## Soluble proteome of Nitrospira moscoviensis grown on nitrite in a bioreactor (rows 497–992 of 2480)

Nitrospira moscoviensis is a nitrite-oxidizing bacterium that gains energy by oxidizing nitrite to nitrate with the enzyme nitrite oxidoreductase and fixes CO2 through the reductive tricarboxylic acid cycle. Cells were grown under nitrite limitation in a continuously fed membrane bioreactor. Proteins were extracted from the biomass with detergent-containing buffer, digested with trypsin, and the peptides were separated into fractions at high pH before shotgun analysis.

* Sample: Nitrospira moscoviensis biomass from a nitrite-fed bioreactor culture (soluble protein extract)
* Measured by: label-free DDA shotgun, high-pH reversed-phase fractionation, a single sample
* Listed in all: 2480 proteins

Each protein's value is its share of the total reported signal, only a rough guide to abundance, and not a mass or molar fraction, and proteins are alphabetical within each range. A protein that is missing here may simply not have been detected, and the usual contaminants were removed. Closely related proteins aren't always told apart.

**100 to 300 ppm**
Biotin carboxyl carrier protein of acetyl-CoA carboxylase (accB); Dihydrolipoamide acetyltransferase component of pyruvate dehydrogenase complex (aceF); P-type copper-exporting ATPase (actP); Alcohol dehydrogenase (adh); Alcohol dehydrogenase NADP-dependent (adhC); Ammonium transporter (amtB); Anhydro-N-acetylmuramic acid kinase (anmK); Adenine phosphoribosyltransferase (apt); Acetylglutamate kinase (argB); Argininosuccinate synthase (argG); Arginine--tRNA ligase (argS); Chorismate synthase (aroC); ATP synthase subunit c (atpE); ATP synthase subunit delta (atpH); GTP-binding protein (bipA); Carbamoyl-phosphate synthase small chain (carA); Protein CbbQ (cbbQ); Cobalt-precorrin-3B C(17)-methyltransferase (cbiH); Sirohydrochlorin cobaltochelatase (cbiX); CinA-like protein (cinA); Phosphopantetheine adenylyltransferase (coaD); Precorrin-2 C(20)-methyltransferase (cobI); Precorrin-4 C(11)-methyltransferase (cobM); Bifunctional adenosylcobalamin biosynthesis protein CobP (cobP); Bifunctional adenosylcobalamin biosynthesis protein CobU (cobU); Mannose-1-phosphate guanyltransferase (cpsB); Heavy metal sensor histidine kinase (cztS); 4-hydroxy-tetrahydrodipicolinate synthase (dapA); 4-hydroxy-tetrahydrodipicolinate reductase (dapB); Diaminopimelate epimerase (dapF).
D-alanine aminotransferase (dat); Cold-shock DEAD box protein A (deaD); Peptide deformylase (def); Pleiotropic regulatory protein (degT); Deoxyribose-phosphate aldolase (deoC); GTPase Der (der); Chromosomal replication initiator protein DnaA (dnaA); DNA-directed DNA polymerase (dnaE); Chaperone protein DnaJ (dnaJ); DNA polymerase III subunit gamma/tau (dnaX); Daunorubicin/doxorubicin resistance ATP-binding protein DrrA (drrA); Zinc metalloprotease (ecfE); Fructose-1 6-bisphosphatase class 1 (fbp); Formate dehydrogenase alpha subunit (fdsA); 2Fe-2S ferredoxin (fdxB); Iron(III) dicitrate transport protein FecA (fecA); Peptidyl-prolyl cis-trans isomerase (fkpA); DNA translocase FtsK 2 (ftsK); Cell division protein FtsZ (ftsZ); Galactose-1-phosphate uridylyltransferase (galT); Aspartyl/glutamyl-tRNA(Asn/Gln) amidotransferase subunit C (gatC); Glycine dehydrogenase (decarboxylating) (gcvP); Geranylgeranyl pyrophosphate synthase chloroplastic (GGPS); 1 4-alpha-glucan branching enzyme GlgB (glgB); Alpha-1 4-glucan:maltose-1-phosphate maltosyltransferase (glgE); Glycogen operon protein GlgX-like protein (glgX); Glucokinase (glk); Bifunctional protein GlmU (glmU); Glutamine--tRNA ligase (glnS); Citrate synthase (gltA).
Glutamate--tRNA ligase (gltX); Glycine--tRNA ligase alpha subunit (glyQ); LPS heptosyltransferase II and D D-heptose 1 7-bisphosphate phosphatase (Modular protein) (gmhB); Guanylate kinase (gmk); Glycerol-3-phosphate dehydrogenase (gpsA); Type II secretion system protein E (gspE); Glutamyl-tRNA reductase (hemA); Delta-aminolevulinic acid dehydratase (hemB); Porphobilinogen deaminase (hemC); Porphyrin biosynthesis protein HemD (hemD); Uroporphyrinogen decarboxylase (hemE); Glutamate-1-semialdehyde 2 1-aminomutase (hemL); Protoporphyrinogen oxidase (hemY); Protein HflC (hflC); Protein HflK (hflK); Imidazoleglycerol-phosphate dehydratase (hisB); Histidinol-phosphate aminotransferase (hisC); Histidine--tRNA ligase (hisS); Homoserine dehydrogenase (hom); Hypoxanthine phosphoribosyltransferase (hpt); Co-chaperone protein HscB (Hsc20) (hscB); ATP-dependent protease ATPase subunit HslU (hslU); Protease HtpX (htpX); Integration host factor subunit alpha (ihfA); Acetolactate synthase small subunit (ilvH); 2-C-methyl-D-erythritol 4-phosphate cytidylyltransferase (ispD); 2-dehydro-3-deoxyphosphooctonate aldolase (kdsA); 3-deoxy-manno-octulosonate cytidylyltransferase (kdsB); D-arabinose 5-phosphate isomerase (kdsD); Elongation factor 4 (lepA).
Signal peptidase I (lepB); Leucine--tRNA ligase (leuS); Lipid-A-disaccharide synthase (lpxB); Lysine--tRNA ligase (lysU); 4-alpha-glucanotransferase (malQ); Methionine aminopeptidase (map); O-methyltransferase MdmC (mdmC); Mercuric reductase (merA); Methionine synthase (metH); Cyclic pyranopterin monophosphate synthase (moaC); Methionine sulfoxide reductase (msrB); S-methyl-5'-thioadenosine phosphorylase (mtnP); UDP-N-acetylmuramoyl-L-alanyl-D-glutamate--2 6-diaminopimelate ligase (murE); UDP-N-acetylmuramoyl-tripeptide--D-alanyl-D-alanine ligase (murF); DNA mismatch repair protein MutL (mutL); DNA mismatch repair protein MutS (mutS); Glutamine-dependent NAD(+) synthetase (nadE); Sigma-54 dependent transcriptional regulator (NITMOv2_0015); Putative RND efflux system membrane fusion protein (NITMOv2_0021); ParB-like N-terminal domain-containing protein (NITMOv2_0036); Uncharacterized protein (NITMOv2_0040); HTH HARE-type domain-containing protein (NITMOv2_0042); Dyp-type peroxidase (NITMOv2_0083); Putative Hybrid histidine kinase (NITMOv2_0153); Putative Gamma-glutamyl-gamma-aminobutyrate hydrolase (NITMOv2_0185); Peptidase M24 (NITMOv2_0188); Putative Outer membrane protein OmpA/MotB family (NITMOv2_0198); DUF481 domain-containing protein (NITMOv2_0200); Putative RNA polymerase-binding protein DksA (NITMOv2_0208); Uncharacterized protein (NITMOv2_0210).
Putative periplasmic serine endoprotease DegP-like (NITMOv2_0222); FIST C-domain domain-containing protein (NITMOv2_0239); Uncharacterized protein (NITMOv2_0253); Haem-binding uptake Tiki superfamily ChaN domain-containing protein (NITMOv2_0262); SWIM-type domain-containing protein (NITMOv2_0263); Aminopeptidase (NITMOv2_0271); Uncharacterized protein (NITMOv2_0303); Uncharacterized protein (NITMOv2_0316); Iron-sulfur cluster carrier protein (NITMOv2_0339); SGNH hydrolase-type esterase domain-containing protein (NITMOv2_0347); Putative Peptidase S49 signal peptide peptidase SppA (NITMOv2_0360); Light-independent protochlorophyllide reductase subunit B-like C-terminal domain-containing protein (NITMOv2_0362); Uncharacterized protein (NITMOv2_0369); Membrane-bound serine protease (NITMOv2_0376); Radical SAM (Modular protein) (NITMOv2_0404); Lipoprotein (NITMOv2_0409); BNR repeat protein (NITMOv2_0429); DNA-binding protein Fis / transcriptional regulator Fis family (NITMOv2_0458); Uncharacterized protein (NITMOv2_0482); Uncharacterized protein (NITMOv2_0486); Putative 2-oxoglutarate-Fe(II) oxygenase superfamily (NITMOv2_0492); Putative Universal stress protein UspA (Modular protein) (NITMOv2_0498); histidine kinase (NITMOv2_0513); Putative Cytochrome P450 (NITMOv2_0520); Uncharacterized protein (NITMOv2_0580); Putative Sugar nucleotidyltransferase (NITMOv2_0604); UPF0234 protein NITMOv2_0611 (NITMOv2_0611); Sortilin N-terminal domain-containing protein (NITMOv2_0612); Uncharacterized protein (NITMOv2_0635); Uncharacterized protein (NITMOv2_0683).
Uncharacterized protein (NITMOv2_0686); Putative Phosphate regulon sensor histidine kinase PhoR (NITMOv2_0714); Putative Quinol-cytochrome c reductase cytochrome b subunit (NITMOv2_0735); Uncharacterized protein (NITMOv2_0744); YjbQ family protein (NITMOv2_0798); Putative ATPase AAA family (NITMOv2_0800); Putative Proteasome beta subunit (NITMOv2_0803); Putative Proteasome alpha subunit (NITMOv2_0804); Lipoprotein (NITMOv2_0841); DUF4136 domain-containing protein (NITMOv2_0893); Metal-dependent carboxypeptidase (NITMOv2_0918); Lipoprotein (NITMOv2_0920); Response regulatory domain-containing protein (NITMOv2_0945); Uncharacterized protein (NITMOv2_0971); Heme-binding protein (NITMOv2_0998); Putative Mercuric reductase (NITMOv2_1011); Uncharacterized protein (NITMOv2_1027); Putative Universal stress protein (NITMOv2_1043); Uncharacterized protein (NITMOv2_1058); Uncharacterized protein (NITMOv2_1068); FlgO domain-containing protein (NITMOv2_1088); Uncharacterized protein (NITMOv2_1108); Uncharacterized protein (NITMOv2_1109); Response regulator (NITMOv2_1124); Uncharacterized protein (NITMOv2_1130); Ferredoxin 2Fe-2S (NITMOv2_1137); Uncharacterized protein (NITMOv2_1149); Uncharacterized protein (NITMOv2_1154); Uncharacterized protein (NITMOv2_1184); Putative Ribosomal protein S30Ae-family protein sigma-54 modulation protein (NITMOv2_1239).
50S ribosomal protein L21 (NITMOv2_1282); Bifunctional glutamine synthetase adenylyltransferase/adenylyl-removing enzyme (NITMOv2_1289); Pentapeptide repeat-containing protein (NITMOv2_1338); Uncharacterized protein (NITMOv2_1370); Activator of Hsp90 ATPase 1 family protein (NITMOv2_1380); Uncharacterized protein (NITMOv2_1415); ABC-type transport system periplasmic binding protein (NITMOv2_1427); Putative beta-phosphoglucomutase (NITMOv2_1428); Uncharacterized protein (NITMOv2_1432); Molybdopterin synthase catalytic subunit (Modular protein) (NITMOv2_1438); DUF507 domain-containing protein (NITMOv2_1454); Uncharacterized protein (NITMOv2_1456); Type I restriction enzyme R Protein (NITMOv2_1464); Pyridoxamine 5'-phosphate oxidase N-terminal domain-containing protein (NITMOv2_1496); Putative CRISPR-associated protein Cas8a1/Csx13 (NITMOv2_1505); Precorrin-3B C(17)-methyltransferase (NITMOv2_1600); TonB-dependent receptor (NITMOv2_1614); Transporter (NITMOv2_1616); Polymerase nucleotidyl transferase domain-containing protein (NITMOv2_1696); Uncharacterized protein (NITMOv2_1725); Putative NAD-dependent alcohol dehydrogenase (NITMOv2_1733); Uncharacterized protein (NITMOv2_1741); Lipoprotein (NITMOv2_1951); N-acetyltransferase domain-containing protein (NITMOv2_1961); Uncharacterized protein (NITMOv2_1962); Uncharacterized protein (NITMOv2_1981); Putative 2 5-diketo-D-gluconic acid reductase (NITMOv2_2022); Uncharacterized protein (NITMOv2_2039); Uncharacterized protein (NITMOv2_2063); Uncharacterized protein (NITMOv2_2093).
Lipoprotein (NITMOv2_2118); Uncharacterized protein (NITMOv2_2214); Putative cyclase (NITMOv2_2228); Aklaviketone reductase (NITMOv2_2254); Putative Thioredoxin (NITMOv2_2266); PilZ domain-containing protein (NITMOv2_2282); HlyC/CorC family transporter (NITMOv2_2300); Putative 3-hydroxyisobutyrate dehydrogenase (NITMOv2_2331); Uncharacterized protein (NITMOv2_2378); Uncharacterized protein (NITMOv2_2386); NIL domain-containing protein (NITMOv2_2401); Putative Helicase (C-terminal) (NITMOv2_2415); Uncharacterized protein (NITMOv2_2441); Regulator of SigK (NITMOv2_2458); 2-dehydropantoate 2-reductase (NITMOv2_2466); Phosphopentomutase (NITMOv2_2483); Alpha alpha-trehalose-phosphate synthase (UDP-forming) (NITMOv2_2494); Putative Amylo-alpha-1 6-glucosidase (NITMOv2_2514); Putative Small-conductance mechanosensitive channel MscS (NITMOv2_2519); Nucleotidyltransferase (NITMOv2_2600); Response regulator receiver protein (NITMOv2_2679); Putative Histidine kinase family (NITMOv2_2701); DUF86 domain-containing protein (NITMOv2_2742); Putative isocitrate dehydrogenase (NADP) (NITMOv2_2966); Putative Universal stress protein (NITMOv2_2991); Putative Sensor histidine kinase (NITMOv2_3002); Three-Cys-motif partner protein TcmP (NITMOv2_3048); Uncharacterized protein (NITMOv2_3171); Lipoprotein LPP20-like domain-containing protein (NITMOv2_3175); Peptidase C14 caspase domain-containing protein (NITMOv2_3180).
Nucleotidyltransferase (NITMOv2_3209); Putative restriction endonuclease domain-containing protein (NITMOv2_3269); AmmeMemoRadiSam system protein B (NITMOv2_3296); Adenosyl-chloride synthase (NITMOv2_3319); Putative Peptidase M48 Ste24p (NITMOv2_3322); MazG nucleotide pyrophosphohydrolase (NITMOv2_3338); Putative membrane protein (NITMOv2_3347); YcfA family protein (NITMOv2_3350); Uncharacterized protein (NITMOv2_3355); Fibronectin type-III domain-containing protein (NITMOv2_3374); NAD-dependent epimerase/dehydratase (NITMOv2_3409); Putative Lipopolysaccharide biosynthesis protein (NITMOv2_3413); Uncharacterized protein (NITMOv2_3415); PilZ domain-containing protein (NITMOv2_3417); Gamma-butyrobetaine hydroxylase-like N-terminal domain-containing protein (NITMOv2_3423); YtxH domain-containing protein (NITMOv2_3430); DUF948 domain-containing protein (NITMOv2_3431); UDP-N-acetylglucosamine 2-epimerase (NITMOv2_3487); Putative SAM-dependent methyltransferase (NITMOv2_3497); Putative SAM-dependent methyltransferase (NITMOv2_3500); Methyltransferase FkbM domain-containing protein (NITMOv2_3503); Glycosyltransferase 2-like domain-containing protein (NITMOv2_3506); Putative Oxidoreductase Gfo/Idh/MocA family (NITMOv2_3534); UDP-2,3-diacylglucosamine pyrophosphatase (NITMOv2_3535); Putative Outer membrane chaperone Skp (NITMOv2_3538); Putative Outer membrane chaperone Skp (Modular protein) (NITMOv2_3539); HD/PDEase domain-containing protein (NITMOv2_3545); Thiamine biosynthesis protein ThiS (Modular protein) (NITMOv2_3556); Putative Outer membrane efflux protein (NITMOv2_3577); DUF3422 domain-containing protein (NITMOv2_3590).
Uncharacterized protein (NITMOv2_3600); Uncharacterized protein (NITMOv2_3606); Uncharacterized protein (NITMOv2_3612); Cytochrome c-552/4 domain-containing protein (NITMOv2_3615); Putative Nitrite oxidoreductase membrane subunit (NITMOv2_3617); Uncharacterized protein (NITMOv2_3622); Sigma-54 dependent transcriptional regulator (NITMOv2_3630); Uncharacterized protein (NITMOv2_3645); DUF3047 domain-containing protein (NITMOv2_3649); Putative Type IV pilus biogenesis/stability protein PilW (NITMOv2_3688); Putative Carbohydrate/purine kinase PfkB family (NITMOv2_3689); Putative Extracellular ligand-binding receptor (NITMOv2_3703); Uncharacterized protein (NITMOv2_3719); Nitrogen regulatory protein P-II (NITMOv2_3722); Antitoxin VapB11 (NITMOv2_3725); Uncharacterized protein (NITMOv2_3773); Lipoprotein (NITMOv2_3791); Tetratricopeptide repeat protein (NITMOv2_3816); Putative Universal stress protein (NITMOv2_3831); Putative Universal stress protein (NITMOv2_3861); Uncharacterized protein (NITMOv2_3875); CBM20 domain-containing protein (NITMOv2_3879); Putative Fimbriae Z protein (NITMOv2_3919); Uncharacterized protein (NITMOv2_3952); Uncharacterized protein (NITMOv2_3986); Response regulator LuxR family (NITMOv2_4017); Putative Nitrite oxidoreductase alpha subunit (NITMOv2_4028); Oxygen sensor histidine kinase NreB (NITMOv2_4037); PilZ domain-containing protein (NITMOv2_4057); Uncharacterized protein (NITMOv2_4067).
Histidine kinase (NITMOv2_4074); Uncharacterized protein (NITMOv2_4087); BolA-like protein (NITMOv2_4089); Putative Ubiquinone/menaquinone biosynthesis methyltransferase UbiE (NITMOv2_4119); Divalent-cation tolerance protein CutA (Modular protein) (NITMOv2_4163); Putative Cell division protein ZapB (NITMOv2_4173); Nuclear transport factor 2 family protein (NITMOv2_4187); Uncharacterized protein (NITMOv2_4221); Putative 3-oxoacyl-(Acyl-carrier-protein) reductase (NITMOv2_4239); Uncharacterized protein (NITMOv2_4282); AMP nucleosidase (NITMOv2_4287); DHHA1 domain-containing protein (NITMOv2_4288); Putative Efflux transporter membrane fusion protein (NITMOv2_4292); Uncharacterized protein (NITMOv2_4307); Uncharacterized protein (NITMOv2_4308); DUF4261 domain-containing protein (NITMOv2_4327); DUF3501 domain-containing protein (NITMOv2_4339); Putative Fe-S oxidoreductase (NITMOv2_4340); Uncharacterized protein (NITMOv2_4347); 2-oxoadipate dioxygenase/decarboxylase (NITMOv2_4410); EVE domain-containing protein (NITMOv2_4415); Putative AIPM/Hcit synthase family transferase (NITMOv2_4464); Proteinase inhibitor I42 chagasin domain-containing protein (NITMOv2_4487); HEAT repeat domain-containing protein (NITMOv2_4497); YncE family protein (NITMOv2_4499); Uncharacterized protein (NITMOv2_4502); Uncharacterized protein (NITMOv2_4505); Putative Sulfurtransferase TusA (NITMOv2_4517); Peroxiredoxin family protein (NITMOv2_4518); Putative 37.6 kDa protein in cld 5'region (NITMOv2_4523).
Metallo-beta-lactamase domain-containing protein (NITMOv2_4524); Plastocyanin-like domain-containing protein (NITMOv2_4529); CHASE3 domain-containing protein (NITMOv2_4532); Putative Nitrite oxidoreductase beta subunit (NITMOv2_4533); Sigma54 dependent transcriptional regulator (NITMOv2_4539); Putative Histidine kinase (NITMOv2_4540); Orotate phosphoribosyltransferase (Modular protein) (NITMOv2_4558); Putative Hydrolase with N-terminal DNA-binding domain (NITMOv2_4601); Putative Peptidase M16 (NITMOv2_4603); Csm6 6H domain-containing protein (NITMOv2_4618); HicB-like antitoxin of toxin-antitoxin system domain-containing protein (NITMOv2_4787); Uncharacterized protein (NITMOv2_4828); Putative Peptidase U62 TldE-like (NITMOv2_4830); TldD/PmbA family protein (NITMOv2_4831); Putative Lipoprotein TraT related (NITMOv2_4832); Uncharacterized protein (NITMOv2_4842); UPF0753 protein NITMOv2_4856 (NITMOv2_4856); Uncharacterized protein (NITMOv2_4858); Uncharacterized protein (NITMOv2_4861); Alternative thymidylate synthase-like protein (NITMOv2_4862); Uncharacterized protein (NITMOv2_4865); Vitamin B12-dependent ribonucleotide reductase (nrdJ); Transcriptional repressor NrdR (nrdR); Nitrate ABC transporter integral membrane subunit (Modular protein) (nrtB); Endonuclease III (nth); Iron-sulfur cluster carrier protein (nubp); ADP-ribose pyrophosphatase (nudF); NADH-quinone oxidoreductase subunit C (nuoC); NADH-quinone oxidoreductase subunits C and D (nuoCD); NADH-quinone oxidoreductase subunit F (nuoF).
Peptidoglycan-associated protein (pal); Putative pyruvoyl-dependent arginine decarboxylase (pdaD); Pyruvate dehydrogenase E1 component (pdhA); 4-hydroxythreonine-4-phosphate dehydrogenase (pdxA); Pyrophosphate--fructose 6-phosphate 1-phosphotransferase (pfp); Phosphate-specific transport system accessory protein PhoU (phoU); Spermidine/putrescine import ATP-binding protein PotA (potA); Inorganic pyrophosphatase (ppa); NAD kinase (ppnK); Peptide chain release factor 1 (prfA); Peptide chain release factor 2 (prfB); Pyrroline-5-carboxylate reductase (proC); Ribose-phosphate pyrophosphokinase (prsA); Phosphoribosylaminoimidazole-succinocarboxamide synthase (purC); Phosphoribosylamine--glycine ligase (purD); Amidophosphoribosyltransferase (purF); Phosphoribosylglycinamide formyltransferase (purN); Phosphoribosylformylglycinamidine synthase subunit PurS (purS); Formyltetrahydrofolate deformylase (purU); Bifunctional protein PutA (putA); Dihydroorotase (pyrC); Dihydroorotate dehydrogenase (pyrD); Orotidine 5'-phosphate decarboxylase (pyrF); CTP synthase (pyrG); Uridylate kinase (pyrH); Bifunctional protein PyrR (pyrR); DNA repair protein RecN (recN); Thiol-disulfide oxidoreductase ResA (resA); Riboflavin biosynthesis protein RibBA (ribBA); Riboflavin synthase (ribE).
dTDP-glucose 4 6-dehydratase (rmlB); Ribonuclease D (rnd); Ribonuclease PH (rph); Ribose-5-phosphate isomerase A (rpiA); 50S ribosomal protein L16 (rplP); 50S ribosomal protein L17 (rplQ); 50S ribosomal protein L20 (rplT); 50S ribosomal protein L22 (rplV); 50S ribosomal protein L23 (rplW); 50S ribosomal protein L27 (rpmA); 50S ribosomal protein L28 (rpmB); 50S ribosomal protein L29 (rpmC); 30S ribosomal protein S10 (rpsJ); 30S ribosomal protein S15 (rpsO); Protein-export membrane protein SecF (secF); Protein translocase subunit SecY (secY); Squalene--hopene cyclase (shc); Metal-binding protein SmbP (smbP); Chromosome partition protein Smc (smc); Thiamine thiazole synthase (thi4); Hydroxymethylpyrimidine/phosphomethylpyrimidine kinase (thiD); Adenylyltransferase ThiF (thiF); Homoserine kinase (thrH); Protein TolQ (tolQ); Type 2 DNA topoisomerase 6 subunit A (top6A); Type 2 DNA topoisomerase 6 subunit B (top6B); Thiopurine S-methyltransferase (tpm); Trehalose synthase (treT); Indole-3-glycerol phosphate synthase (trpC); Anthranilate phosphoribosyltransferase (trpD).
UvrABC system protein A (uvrA); UDP-glucuronic acid decarboxylase 1 (Uxs); Exodeoxyribonuclease 7 small subunit (xseB); Putative enzyme with nucleoside triphosphate hydrolase domain (ybeZ); Putative aminotransferase PLP-dependent (yfdZ); Toluene transporter subunit: ATP-binding component of ABC superfamily (yrbF); Glucose-6-phosphate 1-dehydrogenase (zwf1).

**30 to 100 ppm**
Pyruvate decarboxylase (cfp); ATP-dependent Clp protease ATP-binding subunit ClpX (clpX); Magnesium transport protein CorA (corA); Sulfate adenylyltransferase subunit 2 (cysD); Cysteine--tRNA ligase (cysS); Putative polysaccharide biosynthesis protein EpsC (epsC); GTP cyclohydrolase 1 (folE); Transporter subunit: ATP-binding component of ABC superfamily (ftsE); Phosphoglucosamine mutase (glmM).
Glutathione peroxidase (gpo); 2-C-methyl-D-erythritol 2 4-cyclodiphosphate synthase (ispF); DNA ligase (ligA); Putative Efflux transporter RND family MFP subunit Macrolide-specific efflux protein (macA); Transcription-repair-coupling factor (mfd); Magnesium transporter MgtE (mgtE); UDP-N-acetylenolpyruvoylglucosamine reductase (murB); N-ethylmaleimide reductase (nemA); Uncharacterized protein (NITMOv2_0386).
Putative DNA recombination protein RmuC (NITMOv2_0415); Putative Cytochrome c (NITMOv2_0573); Uncharacterized protein (NITMOv2_0582); HIT domain-containing protein (NITMOv2_0795); YciI-like protein (NITMOv2_0817); DUF1318 domain-containing protein (NITMOv2_1007); Tll0287-like domain-containing protein (NITMOv2_1038); HEAT repeat domain-containing protein (NITMOv2_1090); Uncharacterized protein (NITMOv2_1101).
Sensor histidine kinase (NITMOv2_1112); Putative Type IV pili biogenesis protein PilQ (NITMOv2_1246); GmrSD restriction endonucleases N-terminal domain-containing protein (NITMOv2_1306); PPM-type phosphatase domain-containing protein (NITMOv2_1451); Cyclophilin TM1367-like domain-containing protein (NITMOv2_1453); Plasmid stabilization system protein (NITMOv2_1736); Phage-related protein (NITMOv2_2030); Uncharacterized protein (NITMOv2_2317); Putative Response regulator CheY like (Modular protein) (NITMOv2_2469).
Putative heavy metal efflux pump protein CzcC (NITMOv2_2911); Uncharacterized protein (NITMOv2_3097); histidine kinase (NITMOv2_3271); Putative Transcriptional regulator Crp/Fnr family (NITMOv2_3278); mRNA interferase (NITMOv2_3294); Uncharacterized protein (NITMOv2_3356); Methyltransferase type 11 domain-containing protein (NITMOv2_3505); Putative Phosphatidylinositol alpha-mannosyltransferase (NITMOv2_3525); DUF5615 domain-containing protein (NITMOv2_3591).
Putative Universal stress protein (NITMOv2_3828); Heat shock protein Hsp20 family (NITMOv2_3932); Putative Universal stress protein (NITMOv2_3935); ADP/GDP-polyphosphate phosphotransferase (NITMOv2_3951); Putative Histidine kinase (NITMOv2_3991); Response regulatory domain-containing protein (NITMOv2_4039); EfeO-type cupredoxin-like domain-containing protein (NITMOv2_4116); Putative Outer membrane efflux protein (NITMOv2_4293); Aldehyde dehydrogenase (NITMOv2_4411).
PIN domain-containing protein (NITMOv2_4423); Thiol:disulfide interchange protein DsbD N-terminal domain-containing protein (NITMOv2_4501); Aminotransferase (NITMOv2_4823); Uncharacterized protein (NITMOv2_4834); NADH-quinone oxidoreductase subunit I (nuoI); Probable primosomal protein N' (priA); Phosphoribosylformylglycinamidine synthase subunit PurQ (purQ); Pyruvate carboxylase subunit A (pycA); DNA repair protein RadA (radA).
Ribosomal protein S12 methylthiotransferase RimO (rimO); 50S ribosomal protein L30 (rpmD); 50S ribosomal protein L32 (rpmF); 30S ribosomal protein S21 (rpsU); Urease subunit alpha (ureC); Putative isomerase (yddE).